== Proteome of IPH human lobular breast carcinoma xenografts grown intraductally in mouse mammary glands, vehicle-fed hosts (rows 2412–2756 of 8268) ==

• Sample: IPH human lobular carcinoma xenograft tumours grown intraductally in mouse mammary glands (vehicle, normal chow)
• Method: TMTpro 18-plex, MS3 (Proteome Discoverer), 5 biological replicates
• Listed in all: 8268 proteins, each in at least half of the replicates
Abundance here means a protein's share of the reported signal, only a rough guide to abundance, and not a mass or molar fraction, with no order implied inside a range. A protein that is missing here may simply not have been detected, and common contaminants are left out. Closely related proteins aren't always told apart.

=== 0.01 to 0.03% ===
• ABCB6 ATP-binding cassette sub-family B member 6 from Homo sapiens
• ABCF2 ATP-binding cassette sub-family F member 2 from Homo sapiens
• Acot9 Acyl-coenzyme A thioesterase 9, mitochondrial from Mus musculus
• ACOX2 Peroxisomal acyl-coenzyme A oxidase 2 from Homo sapiens
• ACOX3 Peroxisomal acyl-coenzyme A oxidase 3 from Homo sapiens
• Acy1 Aminoacylase-1 from Mus musculus
• Ada Adenosine deaminase from Mus musculus
• Add1 Alpha-adducin from Mus musculus
• Adh1 Alcohol dehydrogenase 1 from Mus musculus
• AGRN Agrin from Homo sapiens
• AK1 Adenylate kinase isoenzyme 1 from Homo sapiens
• AKAP1 A-kinase anchor protein 1, mitochondrial from Homo sapiens
• Akr1a1 Aldo-keto reductase family 1 member A1 from Mus musculus
• Aldh1a7 Aldehyde dehydrogenase, cytosolic 1 from Mus musculus
• Aldh7a1 Alpha-aminoadipic semialdehyde dehydrogenase from Mus musculus
• Amdhd2 N-acetylglucosamine-6-phosphate deacetylase from Mus musculus
• ANKHD1 Ankyrin repeat and KH domain-containing protein 1 from Homo sapiens
• Anp32a Acidic leucine-rich nuclear phosphoprotein 32 family member A from Mus musculus
• AP1M1 AP-1 complex subunit mu-1 from Homo sapiens
• Aqp1 Aquaporin-1 from Mus musculus
• ARFIP2 Arfaptin-2 from Homo sapiens
• Arhgef1 Rho guanine nucleotide exchange factor 1 from Mus musculus
• ARL6IP1 ADP-ribosylation factor-like protein 6-interacting protein 1 from Homo sapiens
• Armc1 Armadillo repeat-containing protein 1 from Mus musculus
• ARMC10 Armadillo repeat-containing protein 10 from Homo sapiens
• ARPC5 Actin-related protein 2/3 complex subunit 5 from Homo sapiens
• ASAP1 Arf-GAP with SH3 domain, ANK repeat and PH domain-containing protein 1 from Homo sapiens
• Asl Argininosuccinate lyase from Mus musculus
• Atp2a1 Sarcoplasmic/endoplasmic reticulum calcium ATPase 1 from Mus musculus
• Atp6v0d1 V-type proton ATPase subunit d 1 from Mus musculus
• ATP8B1 Phospholipid-transporting ATPase IC from Homo sapiens
• BACC1 BPTF-associated chromatin complex component 1 from Homo sapiens
• Blvra Biliverdin reductase A from Mus musculus
• Bphl Serine hydrolase BPHL from Mus musculus
• BTD Biotinidase from Homo sapiens
• C2CD5 C2 domain-containing protein 5 from Homo sapiens
• Cadm3 Cell adhesion molecule 3 from Mus musculus
• CAPN7 Calpain-7 from Homo sapiens
• CARS1 Cysteine--tRNA ligase, cytoplasmic from Homo sapiens
• CASZ1 Zinc finger protein castor homolog 1 from Homo sapiens
• CCT6A T-complex protein 1 subunit zeta from Homo sapiens
• Cct8 T-complex protein 1 subunit theta from Mus musculus
• CD2BP2 CD2 antigen cytoplasmic tail-binding protein 2 from Homo sapiens
• Cd47 Leukocyte surface antigen CD47 from Mus musculus
• CDC37 Hsp90 co-chaperone Cdc37 from Homo sapiens
• Ces1 Liver carboxylesterase 1 from Mus musculus
• CLIC3 Chloride intracellular channel protein 3 from Homo sapiens
• CLUH Clustered mitochondria protein homolog from Homo sapiens
• CNOT10 CCR4-NOT transcription complex subunit 10 from Homo sapiens
• Cnp 2',3'-cyclic-nucleotide 3'-phosphodiesterase from Mus musculus
• CNPY2 Protein canopy homolog 2 from Homo sapiens
• Cnpy4 Protein canopy homolog 4 from Mus musculus
• Col6a6 Collagen alpha-6(VI) chain from Mus musculus
• Cops5 COP9 signalosome complex subunit 5 from Mus musculus
• COPS6 COP9 signalosome complex subunit 6 from Homo sapiens
• Coq6 Ubiquinone biosynthesis monooxygenase COQ6, mitochondrial from Mus musculus
• Cotl1 Coactosin-like protein from Mus musculus
• Cpn2 Carboxypeptidase N subunit 2 from Mus musculus
• Cs Citrate synthase, mitochondrial from Mus musculus
• CSNK1A1 Casein kinase I isoform alpha from Homo sapiens
• CSTF1 Cleavage stimulation factor subunit 1 from Homo sapiens
• CTPS1 CTP synthase 1 from Homo sapiens
• Ctsa Lysosomal protective protein from Mus musculus
• CTSC Dipeptidyl peptidase 1 from Homo sapiens
• CTSH Pro-cathepsin H from Homo sapiens
• DARS2 Aspartate--tRNA ligase, mitochondrial from Homo sapiens
• DBR1 Lariat debranching enzyme from Homo sapiens
• DCAF1 DDB1- and CUL4-associated factor 1 from Homo sapiens
• DEK Protein DEK from Homo sapiens
• DENND4C DENN domain-containing protein 4C from Homo sapiens
• DES Desmin from Homo sapiens
• DHTKD1 2-oxoadipate dehydrogenase complex component E1 from Homo sapiens
• DHX16 Pre-mRNA-splicing factor ATP-dependent RNA helicase DHX16 from Homo sapiens
• DHX30 ATP-dependent RNA helicase DHX30 from Homo sapiens
• Dlst Dihydrolipoyllysine-residue succinyltransferase component of 2-oxoglutarate dehydrogenase complex, mitochondrial from Mus musculus
• Dnpep Aspartyl aminopeptidase from Mus musculus
• DOP1B Protein DOP1B from Homo sapiens
• Dstn Destrin from Mus musculus
• DUS3L tRNA-dihydrouridine(47) synthase [NAD(P)(+)]-like from Homo sapiens
• ECHDC3 Enoyl-CoA hydratase domain-containing protein 3, mitochondrial from Homo sapiens
• ECPAS Proteasome adapter and scaffold protein ECM29 from Homo sapiens
• EEF1A1 Elongation factor 1-alpha 1 from Homo sapiens
• Ehd4 EH domain-containing protein 4 from Mus musculus
• EIF3B Eukaryotic translation initiation factor 3 subunit B from Homo sapiens
• Eif3k Eukaryotic translation initiation factor 3 subunit K from Mus musculus
• ELMOD2 ELMO domain-containing protein 2 from Homo sapiens
• EMC7 Endoplasmic reticulum membrane protein complex subunit 7 from Homo sapiens
• EML2 Echinoderm microtubule-associated protein-like 2 from Homo sapiens
• EMSY BRCA2-interacting transcriptional repressor EMSY from Homo sapiens
• ERBB2 Receptor tyrosine-protein kinase erbB-2 from Homo sapiens
• Erp29 Endoplasmic reticulum resident protein 29 from Mus musculus
• FAF1 FAS-associated factor 1 from Homo sapiens
• FAHD1 Oxaloacetate tautomerase FAHD1, mitochondrial from Homo sapiens
• FAM114A2 Protein FAM114A2 from Homo sapiens
• FAM185A Protein FAM185A from Homo sapiens
• FKBP5 Peptidyl-prolyl cis-trans isomerase FKBP5 from Homo sapiens
• Fstl1 Follistatin-related protein 1 from Mus musculus
• FUCA1 Tissue alpha-L-fucosidase from Homo sapiens
• FXN Frataxin, mitochondrial from Homo sapiens
• GALK2 N-acetylgalactosamine kinase from Homo sapiens
• Gatad2b Transcriptional repressor p66-beta from Mus musculus
• GCA Grancalcin from Homo sapiens
• GCC1 GRIP and coiled-coil domain-containing protein 1 from Homo sapiens
• GCLC Glutamate--cysteine ligase catalytic subunit from Homo sapiens
• Gdap2 Ganglioside-induced differentiation-associated protein 2 from Mus musculus
• GEMIN5 Gem-associated protein 5 from Homo sapiens
• GLE1 mRNA export factor GLE1 from Homo sapiens
• GLO1 Lactoylglutathione lyase from Homo sapiens
• Glrx Glutaredoxin-1 from Mus musculus
• GMPPB Mannose-1-phosphate guanylyltransferase catalytic subunit beta from Homo sapiens
• GNB2 Guanine nucleotide-binding protein G(I)/G(S)/G(T) subunit beta-2 from Homo sapiens
• GNPDA1 Glucosamine-6-phosphate deaminase 1 from Homo sapiens
• Gorasp2 Golgi reassembly-stacking protein 2 from Mus musculus
• Got1 Aspartate aminotransferase, cytoplasmic from Mus musculus
• GPAA1 GPI-anchor transamidase component GPAA1 from Homo sapiens
• GSR Glutathione reductase, mitochondrial from Homo sapiens
• H6pd GDH/6PGL endoplasmic bifunctional protein from Mus musculus
• HCFC1 Host cell factor 1 from Homo sapiens
• HEATR5B HEAT repeat-containing protein 5B from Homo sapiens
• HMGCL Hydroxymethylglutaryl-CoA lyase, mitochondrial from Homo sapiens
• HMGN3 High mobility group nucleosome-binding domain-containing protein 3 from Homo sapiens
• Hnrnpll Heterogeneous nuclear ribonucleoprotein L-like from Mus musculus
• Hsd17b10 3-hydroxyacyl-CoA dehydrogenase type-2 from Mus musculus
• Hspa1a Heat shock 70 kDa protein 1A from Mus musculus
• HYPK Huntingtin-interacting protein K from Homo sapiens
• Ifi204 Interferon-activable protein 204 from Mus musculus
• IFT27 Intraflagellar transport protein 27 homolog from Homo sapiens
• IFT81 Intraflagellar transport protein 81 homolog from Homo sapiens
• Igf2r Cation-independent mannose-6-phosphate receptor from Mus musculus
• IMPDH2 Inosine-5'-monophosphate dehydrogenase 2 from Homo sapiens
• ISOC2 Isochorismatase domain-containing protein 2 from Homo sapiens
• Itga5 Integrin alpha-5 from Mus musculus
• Itga6 Integrin alpha-6 from Mus musculus
• Itgb1 Integrin beta-1 from Mus musculus
• Kars1 Lysine--tRNA ligase from Mus musculus
• Krt7 Keratin, type II cytoskeletal 7 from Mus musculus
• KYAT3 Kynurenine--oxoglutarate transaminase 3 from Homo sapiens
• L3hypdh Trans-L-3-hydroxyproline dehydratase from Mus musculus
• LIG1 DNA ligase 1 from Homo sapiens
• LNPEP Leucyl-cystinyl aminopeptidase from Homo sapiens
• LRRC1 Leucine-rich repeat-containing protein 1 from Homo sapiens
• Luc7l Putative RNA-binding protein Luc7-like 1 from Mus musculus
• Macroh2a2 Core histone macro-H2A.2 from Mus musculus
• MAD1L1 Mitotic spindle assembly checkpoint protein MAD1 from Homo sapiens
• MAGI1 Membrane-associated guanylate kinase, WW and PDZ domain-containing protein 1 from Homo sapiens
• MAN1A1 Mannosyl-oligosaccharide 1,2-alpha-mannosidase IA from Homo sapiens
• Maoa Amine oxidase [flavin-containing] A from Mus musculus
• MAP7 Ensconsin from Homo sapiens
• Mars1 Methionine--tRNA ligase, cytoplasmic from Mus musculus
• Mccc2 Methylcrotonoyl-CoA carboxylase beta chain, mitochondrial from Mus musculus
• MCEE Methylmalonyl-CoA epimerase, mitochondrial from Homo sapiens
• METAP2 Methionine aminopeptidase 2 from Homo sapiens
• Mpst 3-mercaptopyruvate sulfurtransferase from Mus musculus
• MRPL1 Large ribosomal subunit protein uL1m from Homo sapiens
• MRPL39 Large ribosomal subunit protein mL39 from Homo sapiens
• MRPS18A Large ribosomal subunit protein mL66 from Homo sapiens
• MRPS26 Small ribosomal subunit protein mS26 from Homo sapiens
• MRPS35 Small ribosomal subunit protein mS35 from Homo sapiens
• MSH2 DNA mismatch repair protein Msh2 from Homo sapiens
• MSRB2 Methionine-R-sulfoxide reductase B2, mitochondrial from Homo sapiens
• MTMR1 Phosphatidylinositol-3-phosphate phosphatase MTMR1 from Homo sapiens
• MTMR12 Myotubularin-related protein 12 from Homo sapiens
• MUC1 Mucin-1 from Homo sapiens
• Mybpc2 Myosin-binding protein C, fast-type from Mus musculus
• Myo5a Unconventional myosin-Va from Mus musculus
• Nars1 Asparagine--tRNA ligase, cytoplasmic from Mus musculus
• NAT1 Arylamine N-acetyltransferase 1 from Homo sapiens
• NBN Nibrin from Homo sapiens
• NCLN BOS complex subunit NCLN from Homo sapiens
• NCS1 Neuronal calcium sensor 1 from Homo sapiens
• NDUFA2 NADH dehydrogenase [ubiquinone] 1 alpha subcomplex subunit 2 from Homo sapiens
• NDUFB11 NADH dehydrogenase [ubiquinone] 1 beta subcomplex subunit 11, mitochondrial from Homo sapiens
• Ndufb11 NADH dehydrogenase [ubiquinone] 1 beta subcomplex subunit 11, mitochondrial from Mus musculus
• NIPSNAP3A Protein NipSnap homolog 3A from Homo sapiens
• NME2 Nucleoside diphosphate kinase B from Homo sapiens
• NOSTRIN Nostrin from Homo sapiens
• NSF Vesicle-fusing ATPase from Homo sapiens
• NT5C 5'(3')-deoxyribonucleotidase, cytosolic type from Homo sapiens
• Nucb2 Nucleobindin-2 from Mus musculus
• NUDT19 Acyl-coenzyme A diphosphatase NUDT19 from Homo sapiens
• NUP50 Nuclear pore complex protein Nup50 from Homo sapiens
• OS9 Protein OS-9 from Homo sapiens
• OSBPL9 Oxysterol-binding protein-related protein 9 from Homo sapiens
• Ostf1 Osteoclast-stimulating factor 1 from Mus musculus
• OTUB1 Ubiquitin thioesterase OTUB1 from Homo sapiens
• OTULIN Ubiquitin thioesterase otulin from Homo sapiens
• OXNAD1 Oxidoreductase NAD-binding domain-containing protein 1 from Homo sapiens
• P4HA1 Prolyl 4-hydroxylase subunit alpha-1 from Homo sapiens
• PALMD Palmdelphin from Homo sapiens
• PCMT1 Protein-L-isoaspartate(D-aspartate) O-methyltransferase from Homo sapiens
• Pcolce Procollagen C-endopeptidase enhancer 1 from Mus musculus
• Pcyox1 Prenylcysteine oxidase 1 from Mus musculus
• PFDN1 Prefoldin subunit 1 from Homo sapiens
• PFDN4 Prefoldin subunit 4 from Homo sapiens
• PFDN5 Prefoldin subunit 5 from Homo sapiens
• PGD 6-phosphogluconate dehydrogenase, decarboxylating from Homo sapiens
• PIK3R4 Phosphoinositide 3-kinase regulatory subunit 4 from Homo sapiens
• PITPNB Phosphatidylinositol transfer protein beta isoform from Homo sapiens
• PKN1 Serine/threonine-protein kinase N1 from Homo sapiens
• PLBD2 Putative phospholipase B-like 2 from Homo sapiens
• Pmm2 Phosphomannomutase 2 from Mus musculus
• POFUT1 GDP-fucose protein O-fucosyltransferase 1 from Homo sapiens
• Pomp Proteasome maturation protein from Mus musculus
• Pon2 Serum paraoxonase/arylesterase 2 from Mus musculus
• PPCS Phosphopantothenate--cysteine ligase from Homo sapiens
• PPIG Peptidyl-prolyl cis-trans isomerase G from Homo sapiens
• PPIL3 Peptidyl-prolyl cis-trans isomerase-like 3 from Homo sapiens
• Ppp1r7 Protein phosphatase 1 regulatory subunit 7 from Mus musculus
• Ppp2ca Serine/threonine-protein phosphatase 2A catalytic subunit alpha isoform from Mus musculus
• Prkar2a cAMP-dependent protein kinase type II-alpha regulatory subunit from Mus musculus
• PRKCD Protein kinase C delta type from Homo sapiens
• PRPF3 U4/U6 small nuclear ribonucleoprotein Prp3 from Homo sapiens
• PRPS1 Ribose-phosphate pyrophosphokinase 1 from Homo sapiens
• PRRC2B Protein PRRC2B from Homo sapiens
• Prxl2a Peroxiredoxin-like 2A from Mus musculus
• PRXL2A Peroxiredoxin-like 2A from Homo sapiens
• PSMB8 Proteasome subunit beta type-8 from Homo sapiens
• PSMB9 Proteasome subunit beta type-9 from Homo sapiens
• PSMD1 26S proteasome non-ATPase regulatory subunit 1 from Homo sapiens
• PTBP2 Polypyrimidine tract-binding protein 2 from Homo sapiens
• PTK2 Focal adhesion kinase 1 from Homo sapiens
• PTP4A2 Protein tyrosine phosphatase type IVA 2 from Homo sapiens
• PTRHD1 Putative peptidyl-tRNA hydrolase PTRHD1 from Homo sapiens
• Pvalb Parvalbumin alpha from Mus musculus
• PVALB Parvalbumin alpha from Homo sapiens
• PYCR3 Pyrroline-5-carboxylate reductase 3 from Homo sapiens
• QKI KH domain-containing RNA-binding protein QKI from Homo sapiens
• RAB22A Ras-related protein Rab-22A from Homo sapiens
• RAP1GDS1 Rap1 GTPase-GDP dissociation stimulator 1 from Homo sapiens
• Rbbp9 Serine hydrolase RBBP9 from Mus musculus
• RBKS Ribokinase from Homo sapiens
• RBM10 RNA-binding protein 10 from Homo sapiens
• RBM12B RNA-binding protein 12B from Homo sapiens
• Rcn1 Reticulocalbin-1 from Mus musculus
• RETSAT All-trans-retinol 13,14-reductase from Homo sapiens
• RHOT1 Mitochondrial Rho GTPase 1 from Homo sapiens
• Rmdn3 Regulator of microtubule dynamics protein 3 from Mus musculus
• Rnf213 E3 ubiquitin-protein ligase RNF213 from Mus musculus
• RNF31 E3 ubiquitin-protein ligase RNF31 from Homo sapiens
• RO60 RNA-binding protein RO60 from Homo sapiens
• Rpl14 Large ribosomal subunit protein eL14 from Mus musculus
• RPL35 Large ribosomal subunit protein uL29 from Homo sapiens
• RPL4 Large ribosomal subunit protein uL4 from Homo sapiens
• RPL7 Large ribosomal subunit protein uL30 from Homo sapiens
• Rpl7 Large ribosomal subunit protein uL30 from Mus musculus
• Rpl9 Large ribosomal subunit protein uL6 from Mus musculus
• RPL9 Large ribosomal subunit protein uL6 from Homo sapiens
• RPLP1 Large ribosomal subunit protein P1 from Homo sapiens
• Rpn2 Dolichyl-diphosphooligosaccharide--protein glycosyltransferase subunit 2 from Mus musculus
• RPP25 Ribonuclease P protein subunit p25 from Homo sapiens
• RPUSD2 Pseudouridylate synthase RPUSD2 from Homo sapiens
• RRP1 Ribosomal RNA processing protein 1 homolog A from Homo sapiens
• RSRC1 Serine/Arginine-related protein 53 from Homo sapiens
• RUSF1 RUS family member 1 from Homo sapiens
• S100A16 Protein S100-A16 from Homo sapiens
• SAR1A Small COPII coat GTPase SAR1A from Homo sapiens
• SCAF11 Protein SCAF11 from Homo sapiens
• SCAF8 SR-related and CTD-associated factor 8 from Homo sapiens
• SDC4 Syndecan-4 from Homo sapiens
• SEPTIN2 Septin-2 from Homo sapiens
• SERBP1 SERPINE1 mRNA-binding protein 1 from Homo sapiens
• Serpina3n Serine protease inhibitor A3N from Mus musculus
• Sh3bgrl3 SH3 domain-binding glutamic acid-rich-like protein 3 from Mus musculus
• Sh3gl1 Endophilin-A2 from Mus musculus
• SIRT2 NAD-dependent protein deacetylase sirtuin-2 from Homo sapiens
• SIRT5 NAD-dependent protein deacylase sirtuin-5, mitochondrial from Homo sapiens
• SLC12A8 Solute carrier family 12 member 8 from Homo sapiens
• SLC25A1 Tricarboxylate transport protein, mitochondrial from Homo sapiens
• SLC30A9 Proton-coupled zinc antiporter SLC30A9, mitochondrial from Homo sapiens
• SLC4A1AP Kanadaptin from Homo sapiens
• SMG8 Nonsense-mediated mRNA decay factor SMG8 from Homo sapiens
• Sp3 Transcription factor Sp3 from Mus musculus
• SRP14 Signal recognition particle 14 kDa protein from Homo sapiens
• SSR4 Translocon-associated protein subunit delta from Homo sapiens
• STARD10 START domain-containing protein 10 from Homo sapiens
• STAT6 Signal transducer and activator of transcription 6 from Homo sapiens
• Steep1 STING ER exit protein from Mus musculus
• STMN1 Stathmin from Homo sapiens
• STRN3 Striatin-3 from Homo sapiens
• STXBP3 Syntaxin-binding protein 3 from Homo sapiens
• TBL1XR1 F-box-like/WD repeat-containing protein TBL1XR1 from Homo sapiens
• TCP1 T-complex protein 1 subunit alpha from Homo sapiens
• TFAM Transcription factor A, mitochondrial from Homo sapiens
• Thbs1 Thrombospondin-1 from Mus musculus
• Thrap3 Thyroid hormone receptor-associated protein 3 from Mus musculus
• TIGAR Fructose-2,6-bisphosphatase TIGAR from Homo sapiens
• Tln2 Talin-2 from Mus musculus
• TMED1 Transmembrane emp24 domain-containing protein 1 from Homo sapiens
• TMED10 Transmembrane emp24 domain-containing protein 10 from Homo sapiens
• Tmem230 Transmembrane protein 230 from Mus musculus
• TMEM43 Transmembrane protein 43 from Homo sapiens
• TMF1 TATA element modulatory factor from Homo sapiens
• Tmx3 Protein disulfide-isomerase TMX3 from Mus musculus
• TOR1B Torsin-1B from Homo sapiens
• TP53RK EKC/KEOPS complex subunit TP53RK from Homo sapiens
• Tpmt Thiopurine S-methyltransferase from Mus musculus
• Tpp2 Tripeptidyl-peptidase 2 from Mus musculus
• TPX2 Targeting protein for Xklp2 from Homo sapiens
• TRIM2 Tripartite motif-containing protein 2 from Homo sapiens
• TTLL12 Tubulin--tyrosine ligase-like protein 12 from Homo sapiens
• TUBB4B Tubulin beta-4B chain from Homo sapiens
• Twf2 Twinfilin-2 from Mus musculus
• Uba2 SUMO-activating enzyme subunit 2 from Mus musculus
• Ubp1 Upstream-binding protein 1 from Mus musculus
• UBXN4 UBX domain-containing protein 4 from Homo sapiens
• UFSP2 Ufm1-specific protease 2 from Homo sapiens
• UPF1 Regulator of nonsense transcripts 1 from Homo sapiens
• Usp14 Ubiquitin carboxyl-terminal hydrolase 14 from Mus musculus
• UTP15 U3 small nucleolar RNA-associated protein 15 homolog from Homo sapiens
• VDAC1 Non-selective voltage-gated ion channel VDAC1 from Homo sapiens
• VPS13A Intermembrane lipid transfer protein VPS13A from Homo sapiens
• VPS13C Intermembrane lipid transfer protein VPS13C from Homo sapiens
• VTA1 Vacuolar protein sorting-associated protein VTA1 homolog from Homo sapiens
• Wbp2 WW domain-binding protein 2 from Mus musculus
• WDR11 WD repeat-containing protein 11 from Homo sapiens
• WDR33 pre-mRNA 3' end processing protein WDR33 from Homo sapiens
• WDR36 WD repeat-containing protein 36 from Homo sapiens
• WNK1 Serine/threonine-protein kinase WNK1 from Homo sapiens
• XAB2 Pre-mRNA-splicing factor SYF1 from Homo sapiens
• YBX3 Y-box-binding protein 3 from Homo sapiens
• Ywhaq 14-3-3 protein theta from Mus musculus
• ZC3H7A Zinc finger CCCH domain-containing protein 7A from Homo sapiens
• ZFYVE19 Abscission/NoCut checkpoint regulator from Homo sapiens
• ZNF326 DBIRD complex subunit ZNF326 from Homo sapiens
• ZNG1B Zinc-regulated GTPase metalloprotein activator 1B from Homo sapiens

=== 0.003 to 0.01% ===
• Ccdc50 Coiled-coil domain-containing protein 50 from Mus musculus
• Dpysl2 Dihydropyrimidinase-related protein 2 from Mus musculus
• EEF1G Elongation factor 1-gamma from Homo sapiens
• EXOC8 Exocyst complex component 8 from Homo sapiens
• Fth1 Ferritin heavy chain from Mus musculus
• GTF3C2 General transcription factor 3C polypeptide 2 from Homo sapiens
• HIBCH 3-hydroxyisobutyryl-CoA hydrolase, mitochondrial from Homo sapiens
• LARP1 La-related protein 1 from Homo sapiens
• MAN1B1 Endoplasmic reticulum mannosyl-oligosaccharide 1,2-alpha-mannosidase from Homo sapiens
• PDXK Pyridoxal kinase from Homo sapiens
• Pfkp ATP-dependent 6-phosphofructokinase, platelet type from Mus musculus
• Sar1b Small COPII coat GTPase SAR1B from Mus musculus
• Spon1 Spondin-1 from Mus musculus
• TAX1BP3 Tax1-binding protein 3 from Homo sapiens
• TBCE Tubulin-specific chaperone E from Homo sapiens
• TWF2 Twinfilin-2 from Homo sapiens
• Txnrd1 Thioredoxin reductase 1, cytoplasmic from Mus musculus
• UBXN6 UBX domain-containing protein 6 from Homo sapiens
• UGDH UDP-glucose 6-dehydrogenase from Homo sapiens
• XPO1 Exportin-1 from Homo sapiens